## Anionic metabolites in undifferentiated mouse 3T3-L1 preadipocytes

3T3-L1 is a mouse fibroblast-like line that can be driven to become fat cells. These cells were sampled before the differentiation cocktail was added. Capillary electrophoresis with time-of-flight mass spectrometry in negative mode was used, which detects charged metabolites such as organic acids, sugar phosphates and nucleotides.

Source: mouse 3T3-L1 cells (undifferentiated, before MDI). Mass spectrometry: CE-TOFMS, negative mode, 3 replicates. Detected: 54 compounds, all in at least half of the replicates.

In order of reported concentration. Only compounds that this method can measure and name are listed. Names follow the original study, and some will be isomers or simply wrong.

- threo-3-Methylaspartic acid or Glutamic acid
- ATP
- Lactic acid
- Phosphoethanolamine
- GTP
- UTP
- 5-Oxoproline
- UDP-N-acetylglucosamine
- UDP-glucose
- 2-Oxoglutaric acid
- UDP-glucuronic acid
- NAD+
- CTP
- Malic acid
- ADP
- Citric acid
- Glycerol 3-phosphate
- Pyruvic acid
- Succinic acid
- O-Phosphoserine
- Gluconic acid
- Glucose 6-phosphate
- Fumaric acid
- Fructose 1,6-bisphosphate
- Threonic acid
- Pantothenic acid
- NADPH
- N-Acetylneuraminic acid
- CMP-N-acetylneuraminic acid
- UDP
- 3-Phosphoglyceric acid
- GDP
- Levulinic acid
- 2-Hydroxyglutaric acid
- Octanoic acid
- Glutaric acid
- 4-Acetylbutyric acid
- Nonanoic acid
- 3-Phenylpropionic acid | detected in 2 of 3
- Malonic acid | detected in 2 of 3
- AMP
- CDP
- Hexanoic acid
- Adipic acid
- 2-Oxoisovaleric acid | detected in 2 of 3
- NADP+
- UMP
- Heptanoic acid | detected in 2 of 3
- cis-Aconitic acid
- Azelaic acid
- CDP-choline | detected in 2 of 3
- 6-Phosphogluconic acid
- N-Acetylglucosamine 6-phosphate | detected in 2 of 3
- Dodecanedioic acid | detected in 2 of 3

Glutamate leads the list; the method cannot tell it apart from threo-3-methylaspartate. ATP, lactate and phosphoethanolamine follow. Nucleotide sugars used for glycosylation and glycogen, such as UDP-N-acetylglucosamine, UDP-glucose and UDP-glucuronate, also rank near the top.